Title: I79_001428 – Prohibitin-2, Cricetulus griseus [G3GUQ6]

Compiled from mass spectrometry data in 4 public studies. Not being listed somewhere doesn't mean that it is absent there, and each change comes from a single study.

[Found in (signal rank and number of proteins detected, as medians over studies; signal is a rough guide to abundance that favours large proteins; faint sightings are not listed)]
- CHO-K1GS cells	no. 210 of 4700 (1 study)
- CHO-K1 cells	no. 280 of 4400 (3 studies, 150 to 820)

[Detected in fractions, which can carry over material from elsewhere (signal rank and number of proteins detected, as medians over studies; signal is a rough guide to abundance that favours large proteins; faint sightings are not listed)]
- CHO cells, subcellular fractions pooled	no. 260 of 4600 (1 study)